# PPP1CA (Serine/threonine-protein phosphatase), Sus scrofa

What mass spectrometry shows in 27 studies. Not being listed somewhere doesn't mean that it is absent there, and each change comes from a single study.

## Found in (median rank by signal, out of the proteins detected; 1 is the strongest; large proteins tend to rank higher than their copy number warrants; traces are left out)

* pancreatic ductal organoids; rank 420 of 8300 (1 study)
* lung; rank 340 of 4200 (2 studies, 280 to 410)
* stomach fundus; rank 260 of 2400 (1 study)
* duodenum; rank 330 of 3500 (1 study)
* airway leukocytes; rank 290 of 2400 (1 study)
* ileum; rank 370 of 3300 (1 study)
* caudate nucleus; rank 480 of 5100 (1 study)
* lung lower lobe; rank 390 of 3200 (1 study)
* stomach pylorus; rank 380 of 3000 (1 study)
* cerebral cortex; rank 480 of 4600 (1 study)
* lung upper lobe; rank 410 of 2900 (1 study)
* distal colon; rank 430 of 3200 (1 study)
* left atrium; rank 570 of 5200 (1 study)
* right ventricle; rank 600 of 5000 (1 study)
* IPEC-J2 cells; rank 400 of 2000 (1 study)
* right atrium; rank 640 of 5200 (1 study)
* jejunum; rank 530 of 3500 (1 study)
* skeletal muscle; rank 510 of 3000 (1 study)
* sperm; rank 400 of 1700 (1 study)
* cecum; rank 600 of 3500 (1 study)
* proximal colon; rank 600 of 3500 (1 study)
* vocal fold; rank 430 of 1600 (1 study)
* left ventricle; rank 770 of 5000 (1 study)
* oocytes; rank 490 of 1700 (1 study)
* pancreas; rank 950 of 6500 (2 studies, 920 to 980)
* sperm; rank 520 of 1800 (1 study)
* IPEC-J2 cells (Sus scrofa with Salmonella enterica); rank 570 of 2100 (1 study)
* small intestine submucosa; rank 480 of 1300 (1 study)
* glomerulus; rank 500 of 1400 (1 study)
* longissimus dorsi muscle; rank 980 of 5100 (1 study)
* peripheral blood mononuclear cells; rank 740 of 2800 (1 study)
* endometrium; rank 1200 of 5100 (1 study)
* lung; rank 1100 of 4600 (1 study)
* pituitary gland; rank 1400 of 6400 (1 study)
* liver; rank 1100 of 3700 (2 studies)
* fermented sausage (Sus scrofa with Lactococcus lactis); rank 840 of 1900 (1 study)
* kidney; rank 1200 of 3300 (1 study)
* breast; rank 970 of 2200 (1 study)
* anterior pituitary cells; rank 1900 of 6400 (1 study)

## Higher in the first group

* 6 months vs 0 months old, large-body Lijiang pigs, in longissimus dorsi muscle of large-body Lijiang pigs: 1.7x (n=3)
* 6 months vs 0 months old, small-body Lijiang pigs, in longissimus dorsi muscle of small-body Lijiang pigs: 2.3x (n=3)